## DZF domain-containing protein (ZFR2), Gallus gallus

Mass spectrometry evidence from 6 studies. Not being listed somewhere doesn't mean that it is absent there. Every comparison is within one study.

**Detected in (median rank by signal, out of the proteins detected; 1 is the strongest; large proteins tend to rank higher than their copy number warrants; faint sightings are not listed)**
- bursa of Fabricius (Gallus gallus with Reticuloendotheliosis virus) [#1400 of 5600 (1 study)]
- brain [#2100 of 6300 (1 study)]
- midbrain [#2500 of 5800 (1 study)]
- chondrogenic micromass culture [#2500 of 5900 (1 study)]
- DT40 cells [#2200 of 4100 (1 study)]

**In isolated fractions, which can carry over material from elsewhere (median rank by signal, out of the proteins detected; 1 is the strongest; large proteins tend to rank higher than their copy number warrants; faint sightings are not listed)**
- DT40 cells, chromatin [#1100 of 4200 (1 study)]

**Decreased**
- day 15 vs day 1 of chondrogenic culture, in chondrogenic micromass cultures from chicken embryonic limb bud chondroprogenitor cells: 2.6× (n=3)
- day 6 vs day 1 of chondrogenic culture, in chondrogenic micromass cultures from chicken embryonic limb bud chondroprogenitor cells: 1.6× (n=3)

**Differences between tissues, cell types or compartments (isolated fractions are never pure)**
- migrasomes (collagen) vs cell body, in Gallus gallus embryo cells: 2.1× lower (n=3)
- migrasomes (trypsin) vs cell body, in Gallus gallus embryo cells: 1.6× lower (n=2)